# Uncharacterized protein (PSPC1), Cavia porcellus

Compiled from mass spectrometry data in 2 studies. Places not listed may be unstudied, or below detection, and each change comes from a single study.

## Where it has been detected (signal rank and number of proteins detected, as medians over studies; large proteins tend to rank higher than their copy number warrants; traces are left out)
- retina	rank 500 of 6600 (1 study)
- choroid	rank 900 of 6700 (1 study)
- sclera	rank 930 of 6100 (1 study)

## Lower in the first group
- left ventricle free wall of guinea pig hearts | aortic constriction plus isoproterenol heart failure vs sham control | 1.4-fold (n=4)